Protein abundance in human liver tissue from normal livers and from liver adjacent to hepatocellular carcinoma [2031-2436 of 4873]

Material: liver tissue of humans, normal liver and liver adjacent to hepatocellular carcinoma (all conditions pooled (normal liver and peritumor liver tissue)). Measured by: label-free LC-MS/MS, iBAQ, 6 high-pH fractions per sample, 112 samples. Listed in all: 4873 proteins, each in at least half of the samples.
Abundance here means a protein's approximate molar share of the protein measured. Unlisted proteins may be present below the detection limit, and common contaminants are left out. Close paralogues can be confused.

| gene name | protein name | abundance (ppm) |
| --- | --- | --- |
| KPNA1 | Importin subunit alpha-5 | 23 |
| NUDT16 | U8 snoRNA-decapping enzyme | 23 |
| TAF15 | TATA-binding protein-associated factor 2N | 23 |
| FMC1 | Protein FMC1 homolog | 23 |
| PBDC1 | Protein PBDC1 | 23 |
| ABCC2 | ATP-binding cassette sub-family C member 2 | 23 |
| SLC22A7 | Solute carrier family 22 member 7 | 23 |
| FLII | Protein flightless-1 homolog | 23 |
| TNC | Tenascin | 23 |
| SORBS1 | Sorbin and SH3 domain-containing protein 1 | 23 |
| SNAP23 | Synaptosomal-associated protein 23 | 23 |
| GNAI1 | Guanine nucleotide-binding protein G(i) subunit alpha-1 | 23 |
| ANXA13 | Annexin A13 | 23 |
| LNPK | Endoplasmic reticulum junction formation protein lunapark | 23 |
| TMEM192 | Transmembrane protein 192 | 23 |
| EMC1 | ER membrane protein complex subunit 1 | 23 |
| PEX11A | Peroxisomal membrane protein 11A | 23 |
| CTSC | Dipeptidyl peptidase 1 | 23 |
| LRRC47 | Leucine-rich repeat-containing protein 47 | 23 |
| ATP13A1 | Endoplasmic reticulum transmembrane helix translocase | 23 |
| IARS1 | Isoleucine--tRNA ligase, cytoplasmic | 23 |
| PARP1 | Poly [ADP-ribose] polymerase 1 | 23 |
| CD44 | CD44 antigen | 23 |
| MRI1 | Methylthioribose-1-phosphate isomerase | 23 |
| UCHL5 | Ubiquitin carboxyl-terminal hydrolase isozyme L5 | 23 |
| MYADM | Myeloid-associated differentiation marker | 23 |
| PEX3 | Peroxisomal biogenesis factor 3 | 23 |
| ADIRF | Adipogenesis regulatory factor | 23 |
| GPS1 | COP9 signalosome complex subunit 1 | 23 |
| SORBS2 | Sorbin and SH3 domain-containing protein 2 | 23 |
| GART | Trifunctional purine biosynthetic protein adenosine-3 | 23 |
| EFHD2 | EF-hand domain-containing protein D2 | 23 |
| NAP1L1 | Nucleosome assembly protein 1-like 1 | 23 |
| EML2 | Echinoderm microtubule-associated protein-like 2 | 22 |
| PCBD2 | Pterin-4-alpha-carbinolamine dehydratase 2 | 22 |
| SIRT3 | NAD-dependent protein deacetylase sirtuin-3, mitochondrial | 22 |
| GRB2 | Growth factor receptor-bound protein 2 | 22 |
| CTTN | Src substrate cortactin | 22 |
| H1-3 | Histone H1.3 | 22 |
| SLC19A3 | Thiamine transporter 2 | 22 |
| SLC3A2 | Amino acid transporter heavy chain SLC3A2 | 22 |
| DDX19A | ATP-dependent RNA helicase DDX19A | 22 |
| RBBP4 | Histone-binding protein RBBP4 | 22 |
| UPF1 | Regulator of nonsense transcripts 1 | 22 |
| GHDC | GH3 domain-containing protein | 22 |
| HDHD2 | Haloacid dehalogenase-like hydrolase domain-containing protein 2 | 22 |
| TMEM135 | Transmembrane protein 135 | 22 |
| TMBIM1 | Protein lifeguard 3 | 22 |
| KHSRP | Far upstream element-binding protein 2 | 22 |
| CHID1 | Chitinase domain-containing protein 1 | 22 |
| DAZAP1 | DAZ-associated protein 1 | 22 |
| HSD3B7 | 3 beta-hydroxysteroid dehydrogenase type 7 | 22 |
| MEMO1 | Protein MEMO1 | 22 |
| CTSH | Pro-cathepsin H | 22 |
| CLINT1 | Clathrin interactor 1 | 22 |
| CLCC1 | Chloride channel CLIC-like protein 1 | 22 |
| ADD1 | Alpha-adducin | 22 |
| ANKFY1 | Rabankyrin-5 | 22 |
| EPN1 | Epsin-1 | 22 |
| IGHV1-46 | Immunoglobulin heavy variable 1-46 | 22 |
| MARCHF5 | E3 ubiquitin-protein ligase MARCHF5 | 22 |
| ATP11C | Phospholipid-transporting ATPase IG | 22 |
| UBE2M | NEDD8-conjugating enzyme Ubc12 | 22 |
| NLN | Neurolysin, mitochondrial | 22 |
| ATRIP | ATR-interacting protein | 22 |
| TMX4 | Thioredoxin-related transmembrane protein 4 | 22 |
| ADPGK | ADP-dependent glucokinase | 22 |
| DARS2 | Aspartate--tRNA ligase, mitochondrial | 22 |
| GPR89B/GPR89A | Golgi pH regulator B | 22 |
| SELENOO | Protein adenylyltransferase SelO, mitochondrial | 22 |
| CD151 | CD151 antigen | 22 |
| SEPTIN6 | Septin-6 | 22 |
| JCHAIN | Immunoglobulin J chain | 22 |
| PPP5C | Serine/threonine-protein phosphatase 5 | 22 |
| RBMX | RNA-binding motif protein, X chromosome | 22 |
| HNRNPA0 | Heterogeneous nuclear ribonucleoprotein A0 | 22 |
| CSNK2A2 | Casein kinase II subunit alpha' | 22 |
| SDF4 | 45 kDa calcium-binding protein | 21 |
| HGS | Hepatocyte growth factor-regulated tyrosine kinase substrate | 21 |
| RDH13 | Retinol dehydrogenase 13 | 21 |
| EXOC3L4 | Exocyst complex component 3-like protein 4 | 21 |
| EPB41L2 | Band 4.1-like protein 2 | 21 |
| C1QA | Complement C1q subcomponent subunit A | 21 |
| NDUFS4 | NADH dehydrogenase [ubiquinone] iron-sulfur protein 4, mitochondrial | 21 |
| ELOVL5 | Very long chain fatty acid elongase 5 | 21 |
| TARDBP | TAR DNA-binding protein 43 | 21 |
| CAMK1 | Calcium/calmodulin-dependent protein kinase type 1 | 21 |
| FKBP8 | Peptidyl-prolyl cis-trans isomerase FKBP8 | 21 |
| QNG1 | Queuosine 5'-phosphate N-glycosylase/hydrolase | 21 |
| SCO2 | Protein SCO2 homolog, mitochondrial | 21 |
| HNRNPR | Heterogeneous nuclear ribonucleoprotein R | 21 |
| MCTS1 | Malignant T-cell-amplified sequence 1 | 21 |
| GNAQ | Guanine nucleotide-binding protein G(q) subunit alpha | 21 |
| UBE2G2 | Ubiquitin-conjugating enzyme E2 G2 | 21 |
| PLPP3 | Phospholipid phosphatase 3 | 21 |
| PDXDC1 | Pyridoxal-dependent decarboxylase domain-containing protein 1 | 21 |
| CISD3 | CDGSH iron-sulfur domain-containing protein 3, mitochondrial | 21 |
| GMDS | GDP-mannose 4,6 dehydratase | 21 |
| FDXR | NADPH:adrenodoxin oxidoreductase, mitochondrial | 21 |
| TK2 | Thymidine kinase 2, mitochondrial | 21 |
| STXBP3 | Syntaxin-binding protein 3 | 21 |
| ITGA5 | Integrin alpha-5 | 21 |
| ABCB1 | ATP-dependent translocase ABCB1 | 21 |
| GPAM | Glycerol-3-phosphate acyltransferase 1, mitochondrial | 21 |
| ALOX5AP | Arachidonate 5-lipoxygenase-activating protein | 21 |
| PRKCA | Protein kinase C alpha type | 21 |
| NAGA | Alpha-N-acetylgalactosaminidase | 21 |
| RHOT2 | Mitochondrial Rho GTPase 2 | 21 |
| RCC1 | Regulator of chromosome condensation | 21 |
| COPS5 | COP9 signalosome complex subunit 5 | 21 |
| SUSD2 | Sushi domain-containing protein 2 | 21 |
| PTGFRN | Prostaglandin F2 receptor negative regulator | 20 |
| LAMA5 | Laminin subunit alpha-5 | 20 |
| GCA | Grancalcin | 20 |
| TNPO1 | Transportin-1 | 20 |
| ACY3 | N-acyl-aromatic-L-amino acid amidohydrolase (carboxylate-forming) | 20 |
| LGALS8 | Galectin-8 | 20 |
| CIAO2A | Cytosolic iron-sulfur assembly component 2A | 20 |
| DRG1 | Developmentally-regulated GTP-binding protein 1 | 20 |
| HDAC1 | Histone deacetylase 1 | 20 |
| SMIM20 | Small integral membrane protein 20 | 20 |
| BCAP29 | B-cell receptor-associated protein 29 | 20 |
| UBE2L3 | Ubiquitin-conjugating enzyme E2 L3 | 20 |
| AHSA1 | Activator of 90 kDa heat shock protein ATPase homolog 1 | 20 |
| PEX11G | Peroxisomal membrane protein 11C | 20 |
| NFU1 | NFU1 iron-sulfur cluster scaffold homolog, mitochondrial | 20 |
| PPP6C | Serine/threonine-protein phosphatase 6 catalytic subunit | 20 |
| BLVRA | Biliverdin reductase A | 20 |
| TBC1D17 | TBC1 domain family member 17 | 20 |
| AMPD2 | AMP deaminase 2 | 20 |
| ALG6 | Dolichyl pyrophosphate Man9GlcNAc2 alpha-1,3-glucosyltransferase | 20 |
| CNN2 | Calponin-2 | 20 |
| G6PD | Glucose-6-phosphate 1-dehydrogenase | 20 |
| PTGR2 | Prostaglandin reductase 2 | 20 |
| OXA1L | Mitochondrial inner membrane protein OXA1L | 20 |
| MARCKSL1 | MARCKS-related protein | 20 |
| PDAP1 | 28 kDa heat- and acid-stable phosphoprotein | 20 |
| CACYBP | Calcyclin-binding protein | 20 |
| CERS4 | Ceramide synthase 4 | 20 |
| XPNPEP1 | Xaa-Pro aminopeptidase 1 | 20 |
| CD46 | Membrane cofactor protein | 20 |
| TOLLIP | Toll-interacting protein | 20 |
| NHLRC2 | NHL repeat-containing protein 2 | 20 |
| PIP4K2A | Phosphatidylinositol 5-phosphate 4-kinase type-2 alpha | 20 |
| EFEMP1 | EGF-containing fibulin-like extracellular matrix protein 1 | 19 |
| CTSS | Cathepsin S | 19 |
| DYNC1I2 | Cytoplasmic dynein 1 intermediate chain 2 | 19 |
| C8A | Complement component C8 alpha chain | 19 |
| PLSCR4 | Phospholipid scramblase 4 | 19 |
| TIMP3 | Metalloproteinase inhibitor 3 | 19 |
| BST1 | ADP-ribosyl cyclase/cyclic ADP-ribose hydrolase 2 | 19 |
| STX8 | Syntaxin-8 | 19 |
| PTPN6 | Tyrosine-protein phosphatase non-receptor type 6 | 19 |
| SGTA | Small glutamine-rich tetratricopeptide repeat-containing protein alpha | 19 |
| VTI1B | Vesicle transport through interaction with t-SNAREs homolog 1B | 19 |
| NUP93 | Nuclear pore complex protein Nup93 | 19 |
| CHMP4B | Charged multivesicular body protein 4b | 19 |
| USP9X | Ubiquitin carboxyl-terminal hydrolase 9X | 19 |
| TAP2 | Antigen peptide transporter 2 | 19 |
| OS9 | Protein OS-9 | 19 |
| TMEM82 | Transmembrane protein 82 | 19 |
| HPN | Serine protease hepsin | 19 |
| SRP68 | Signal recognition particle subunit SRP68 | 19 |
| PFDN4 | Prefoldin subunit 4 | 19 |
| NUP210 | Nuclear pore membrane glycoprotein 210 | 19 |
| EMC3 | ER membrane protein complex subunit 3 | 19 |
| DYSF | Dysferlin | 19 |
| POSTN | Periostin | 19 |
| TIMMDC1 | Complex I assembly factor TIMMDC1, mitochondrial | 19 |
| CARS2 | Probable cysteine--tRNA ligase, mitochondrial | 19 |
| NUDT6 | Nucleoside diphosphate-linked moiety X motif 6 | 19 |
| GYG1 | Glycogenin-1 | 19 |
| PLA2G12B | Group XIIB secretory phospholipase A2-like protein | 19 |
| SEPHS1 | Selenide, water dikinase 1 | 19 |
| DMAC1 | Distal membrane-arm assembly complex protein 1 | 19 |
| GARS1 | Glycine--tRNA ligase | 19 |
| CYP4F12 | Cytochrome P450 4F12 | 19 |
| IGHA2 | Immunoglobulin heavy constant alpha 2 | 19 |
| SEH1L | Nucleoporin SEH1 | 19 |
| FN3KRP | Ketosamine-3-kinase | 19 |
| DCPS | m7GpppX diphosphatase | 19 |
| AGMO | Alkylglycerol monooxygenase | 19 |
| FERMT3 | Fermitin family homolog 3 | 19 |
| TAP1 | Antigen peptide transporter 1 | 19 |
| PRAF2 | PRA1 family protein 2 | 19 |
| PTGES2 | Prostaglandin E synthase 2 | 19 |
| ERGIC3 | Endoplasmic reticulum-Golgi intermediate compartment protein 3 | 19 |
| GOLT1B | Vesicle transport protein GOT1B | 18 |
| MAN1A1 | Mannosyl-oligosaccharide 1,2-alpha-mannosidase IA | 18 |
| CCDC51 | Mitochondrial potassium channel | 18 |
| PTGR3 | Prostaglandin reductase 3 | 18 |
| SYVN1 | E3 ubiquitin-protein ligase synoviolin | 18 |
| METAP2 | Methionine aminopeptidase 2 | 18 |
| SMU1 | WD40 repeat-containing protein SMU1 | 18 |
| TM9SF1 | Transmembrane 9 superfamily member 1 | 18 |
| HS1BP3 | HCLS1-binding protein 3 | 18 |
| LBP | Lipopolysaccharide-binding protein | 18 |
| SCAMP1 | Secretory carrier-associated membrane protein 1 | 18 |
| SNRPG/SNRPGP15 | Small nuclear ribonucleoprotein G | 18 |
| GLIPR2 | Golgi-associated plant pathogenesis-related protein 1 | 18 |
| TM7SF2 | Delta(14)-sterol reductase TM7SF2 | 18 |
| HNRNPUL1 | Heterogeneous nuclear ribonucleoprotein U-like protein 1 | 18 |
| ADD3 | Gamma-adducin | 18 |
| COLGALT1 | Procollagen galactosyltransferase 1 | 18 |
| RAB9A | Ras-related protein Rab-9A | 18 |
| AP3S1 | AP-3 complex subunit sigma-1 | 18 |
| RPA1 | Replication protein A 70 kDa DNA-binding subunit | 18 |
| VMP1 | Vacuole membrane protein 1 | 18 |
| PITHD1 | PITH domain-containing protein 1 | 18 |
| SCAMP3 | Secretory carrier-associated membrane protein 3 | 18 |
| CNN3 | Calponin-3 | 18 |
| CYP2C19 | Cytochrome P450 2C19 | 18 |
| ESYT2 | Extended synaptotagmin-2 | 18 |
| GMPR2 | GMP reductase 2 | 18 |
| ACBD3 | Golgi resident protein GCP60 | 18 |
| IGHV3-7 | Immunoglobulin heavy variable 3-7 | 17 |
| VAMP5 | Vesicle-associated membrane protein 5 | 17 |
| RTN1 | Reticulon-1 | 17 |
| UBA5 | Ubiquitin-like modifier-activating enzyme 5 | 17 |
| NID2 | Nidogen-2 | 17 |
| ELOA2 | Elongin-A2 | 17 |
| SIRT5 | NAD-dependent protein deacylase sirtuin-5, mitochondrial | 17 |
| CPA3 | Mast cell carboxypeptidase A | 17 |
| ADSL | Adenylosuccinate lyase | 17 |
| FUBP1 | Far upstream element-binding protein 1 | 17 |
| PYCR3 | Pyrroline-5-carboxylate reductase 3 | 17 |
| XPNPEP3 | Xaa-Pro aminopeptidase 3 | 17 |
| SRSF10 | Serine/arginine-rich splicing factor 10 | 17 |
| SLC66A2 | Solute carrier family 66 member 2 | 17 |
| SERPINF1 | Pigment epithelium-derived factor | 17 |
| ATP6V0A1 | V-type proton ATPase 116 kDa subunit a 1 | 17 |
| BLMH | Bleomycin hydrolase | 17 |
| SAFB | Scaffold attachment factor B1 | 17 |
| OXSM | 3-oxoacyl-[acyl-carrier-protein] synthase, mitochondrial | 17 |
| COQ7 | NADPH-dependent 3-demethoxyubiquinone 3-hydroxylase, mitochondrial | 17 |
| AZU1 | Azurocidin | 17 |
| IAH1 | Isoamyl acetate-hydrolyzing esterase 1 homolog | 17 |
| MMAA | Methylmalonic aciduria type A protein, mitochondrial | 17 |
| PUF60 | Poly(U)-binding-splicing factor PUF60 | 17 |
| IGHV4-34 | Immunoglobulin heavy variable 4-34 | 17 |
| FARSA | Phenylalanine--tRNA ligase alpha subunit | 17 |
| GYS1 | Glycogen [starch] synthase, muscle | 17 |
| SEPTIN8 | Septin-8 | 17 |
| ATP6V1H | V-type proton ATPase subunit H | 17 |
| KIF5B | Kinesin-1 heavy chain | 17 |
| SLC33A1 | Acetyl-coenzyme A transporter 1 | 17 |
| DDX49 | Probable ATP-dependent RNA helicase DDX49 | 17 |
| ENG | Endoglin | 17 |
| KPNA4 | Importin subunit alpha-3 | 16 |
| LANCL2 | LanC-like protein 2 | 16 |
| ABCB8 | Mitochondrial potassium channel ATP-binding subunit | 16 |
| PHYKPL | 5-phosphohydroxy-L-lysine phospho-lyase | 16 |
| YIPF4 | Protein YIPF4 | 16 |
| AUH | Methylglutaconyl-CoA hydratase, mitochondrial | 16 |
| OSTC | Oligosaccharyltransferase complex subunit OSTC | 16 |
| TRAPPC3 | Trafficking protein particle complex subunit 3 | 16 |
| COPS3 | COP9 signalosome complex subunit 3 | 16 |
| SERPINF2 | Alpha-2-antiplasmin | 16 |
| EEFSEC | Selenocysteine-specific elongation factor | 16 |
| PSMD9 | 26S proteasome non-ATPase regulatory subunit 9 | 16 |
| CFI | Complement factor I | 16 |
| LRRFIP1 | Leucine-rich repeat flightless-interacting protein 1 | 16 |
| NCALD | Neurocalcin-delta | 16 |
| PROS1 | Vitamin K-dependent protein S | 16 |
| SRP9 | Signal recognition particle 9 kDa protein | 16 |
| C4B | Complement C4-B | 16 |
| UBQLN1 | Ubiquilin-1 | 16 |
| CYP7B1 | Cytochrome P450 7B1 | 16 |
| TMEM30A | Cell cycle control protein 50A | 16 |
| TMEM41B | Transmembrane protein 41B | 16 |
| PAK2 | Serine/threonine-protein kinase PAK 2 | 16 |
| CENPV | Centromere protein V | 16 |
| BIN1 | Myc box-dependent-interacting protein 1 | 16 |
| HLA-G | HLA class I histocompatibility antigen, alpha chain G | 16 |
| IGSF8 | Immunoglobulin superfamily member 8 | 16 |
| EIF5 | Eukaryotic translation initiation factor 5 | 16 |
| PIP4P1 | Type 1 phosphatidylinositol 4,5-bisphosphate 4-phosphatase | 16 |
| MYLK | Myosin light chain kinase, smooth muscle | 16 |
| IFT25 | Intraflagellar transport protein 25 homolog | 16 |
| IFIT3 | Interferon-induced protein with tetratricopeptide repeats 3 | 16 |
| PBXIP1 | Pre-B-cell leukemia transcription factor-interacting protein 1 | 16 |
| CSK | Tyrosine-protein kinase CSK | 16 |
| ACTR1B | Beta-centractin | 16 |
| LXN | Latexin | 16 |
| GNPAT | Dihydroxyacetone phosphate acyltransferase | 16 |
| PEA15 | Astrocytic phosphoprotein PEA-15 | 16 |
| ARSD | Arylsulfatase D | 16 |
| NT5DC1 | 5'-nucleotidase domain-containing protein 1 | 16 |
| SCFD1 | Sec1 family domain-containing protein 1 | 16 |
| ZNF207 | BUB3-interacting and GLEBS motif-containing protein ZNF207 | 16 |
| FAAH | Fatty-acid amide hydrolase 1 | 16 |
| ENOPH1 | Enolase-phosphatase E1 | 16 |
| FARP1 | FERM, ARHGEF and pleckstrin domain-containing protein 1 | 16 |
| TBC1D24 | TBC1 domain family member 24 | 16 |
| HCCS | Holocytochrome c-type synthase | 16 |
| PITRM1 | Presequence protease, mitochondrial | 16 |
| RRAS2 | Ras-related protein R-Ras2 | 16 |
| TBC1D15 | TBC1 domain family member 15 | 16 |
| PHPT1 | 14 kDa phosphohistidine phosphatase | 16 |
| DSG2 | Desmoglein-2 | 16 |
| PET100 | Protein PET100 homolog, mitochondrial | 16 |
| TSPAN33 | Tetraspanin-33 | 16 |
| SLC25A24 | Mitochondrial adenyl nucleotide antiporter SLC25A24 | 16 |
| UBA6 | Ubiquitin-like modifier-activating enzyme 6 | 15 |
| NUMA1 | Nuclear mitotic apparatus protein 1 | 15 |
| SMS | Spermine synthase | 15 |
| SLC13A5 | Na(+)/citrate cotransporter | 15 |
| RPA3 | Replication protein A 14 kDa subunit | 15 |
| MECP2 | Methyl-CpG-binding protein 2 | 15 |
| SEPTIN9 | Septin-9 | 15 |
| NEDD8 | Ubiquitin-like protein NEDD8 | 15 |
| TAPBPL | Tapasin-related protein | 15 |
| CAMP | Cathelicidin antimicrobial peptide | 15 |
| GIMAP5 | GTPase IMAP family member 5 | 15 |
| CRTAP | Cartilage-associated protein | 15 |
| UFM1 | Ubiquitin-fold modifier 1 | 15 |
| LAMTOR4 | Ragulator complex protein LAMTOR4 | 15 |
| RP2 | Protein XRP2 | 15 |
| VPS26C | Vacuolar protein sorting-associated protein 26C | 15 |
| AS3MT | Arsenite methyltransferase | 15 |
| ZNF22 | Zinc finger protein 22 | 15 |
| LIN7C | Protein lin-7 homolog C | 15 |
| SFXN4 | Sideroflexin-4 | 15 |
| TRIP6 | Thyroid receptor-interacting protein 6 | 15 |
| ERMP1 | Endoplasmic reticulum metallopeptidase 1 | 15 |
| WBP2 | WW domain-binding protein 2 | 15 |
| SNF8 | Vacuolar-sorting protein SNF8 | 15 |
| CHP1 | Calcineurin B homologous protein 1 | 15 |
| RTP3 | Receptor-transporting protein 3 | 15 |
| SLC25A46 | Mitochondrial outer membrane protein SLC25A46 | 15 |
| ELAVL1 | ELAV-like protein 1 | 15 |
| RHOT1 | Mitochondrial Rho GTPase 1 | 15 |
| PDXP | Chronophin | 15 |
| NPLOC4 | Nuclear protein localization protein 4 homolog | 15 |
| ANXA3 | Annexin A3 | 15 |
| BRI3BP | BRI3-binding protein | 15 |
| BNIP1 | Vesicle transport protein SEC20 | 15 |
| PYCARD | Apoptosis-associated speck-like protein containing a CARD | 15 |
| APOL3 | Apolipoprotein L3 | 15 |
| GLRX3 | Glutaredoxin-3 | 15 |
| PLP2 | Proteolipid protein 2 | 15 |
| RPRD1B | Regulation of nuclear pre-mRNA domain-containing protein 1B | 15 |
| CLEC3B | Tetranectin | 15 |
| PCNA | Proliferating cell nuclear antigen | 15 |
| OXSR1 | Serine/threonine-protein kinase OSR1 | 15 |
| MICOS13 | MICOS complex subunit MIC13 | 15 |
| FNDC3A | Fibronectin type-III domain-containing protein 3A | 15 |
| SEC14L4 | SEC14-like protein 4 | 15 |
| SLC6A12 | Sodium- and chloride-dependent betaine transporter | 15 |
| FBLL1 | RNA 2'-O-methyltransferase FBLL1 | 15 |
| SEPTIN10 | Septin-10 | 15 |
| RAB5A | Ras-related protein Rab-5A | 14 |
| GMFB | Glia maturation factor beta | 14 |
| PLXNB2 | Plexin-B2 | 14 |
| ACOT12 | Acetyl-coenzyme A thioesterase | 14 |
| RAP2B | Ras-related protein Rap-2b | 14 |
| HSP90AB4P | Putative heat shock protein HSP 90-beta 4 | 14 |
| CXCL12 | Stromal cell-derived factor 1 | 14 |
| HDDC3 | Guanosine-3',5'-bis(diphosphate) 3'-pyrophosphohydrolase MESH1 | 14 |
| RNASET2 | Ribonuclease T2 | 14 |
| F7 | Coagulation factor VII | 14 |
| HLA-C | HLA class I histocompatibility antigen, C alpha chain | 14 |
| LCLAT1 | Lysocardiolipin acyltransferase 1 | 14 |
| STAT2 | Signal transducer and activator of transcription 2 | 14 |
| TIPRL | TIP41-like protein | 14 |
| LIPC | Hepatic triacylglycerol lipase | 14 |
| ZYX | Zyxin | 14 |
| SLC25A16 | Solute carrier family 25 member 16 | 14 |
| CFHR3 | Complement factor H-related protein 3 | 14 |
| RAP1GDS1 | Rap1 GTPase-GDP dissociation stimulator 1 | 14 |
| COPZ2 | Coatomer subunit zeta-2 | 14 |
| SPG7 | Mitochondrial inner membrane m-AAA protease component paraplegin | 14 |
| EMC7 | Endoplasmic reticulum membrane protein complex subunit 7 | 14 |
| IGF2R | Cation-independent mannose-6-phosphate receptor | 14 |
| ADAM10 | Disintegrin and metalloproteinase domain-containing protein 10 | 14 |
| SURF1 | Surfeit locus protein 1 | 14 |
| HK3 | Hexokinase-3 | 14 |
| NIBAN2 | Protein Niban 2 | 14 |
| U2AF1/U2AF1L4 | Splicing factor U2AF 35 kDa subunit | 14 |
| RABAC1 | Prenylated Rab acceptor protein 1 | 14 |
| ECM1 | Extracellular matrix protein 1 | 14 |
| RABGGTA | Geranylgeranyl transferase type-2 subunit alpha | 14 |
| CRELD1 | Protein disulfide isomerase CRELD1 | 14 |
| RAD23A | UV excision repair protein RAD23 homolog A | 14 |
| FAM98B | Protein FAM98B | 14 |
| FNTA | Protein farnesyltransferase/geranylgeranyltransferase type-1 subunit alpha | 14 |
| RAB43 | Ras-related protein Rab-43 | 14 |
| RALY | RNA-binding protein Raly | 14 |
| CAST | Calpastatin | 14 |
| CARS1 | Cysteine--tRNA ligase, cytoplasmic | 14 |
| TPR | Nucleoprotein TPR | 14 |
| EPB42 | Protein 4.2 | 14 |
| CLDN1 | Claudin-1 | 14 |
| CLMN | Calmin | 14 |
| PXN | Paxillin | 14 |
| SRP54 | Signal recognition particle subunit SRP54 | 14 |
| ATP6V1C1 | V-type proton ATPase subunit C 1 | 14 |
| COMMD9 | COMM domain-containing protein 9 | 14 |
| PDLIM2 | PDZ and LIM domain protein 2 | 14 |
| ABCC3 | ATP-binding cassette sub-family C member 3 | 14 |
| GPNMB | Transmembrane glycoprotein NMB | 14 |
| TIMM17B | Mitochondrial import inner membrane translocase subunit Tim17-B | 14 |
| SELENOT | Thioredoxin reductase-like selenoprotein T | 14 |
| DKC1 | H/ACA ribonucleoprotein complex subunit DKC1 | 14 |
| HKDC1 | Hexokinase HKDC1 | 14 |
| ITGAV | Integrin alpha-V | 14 |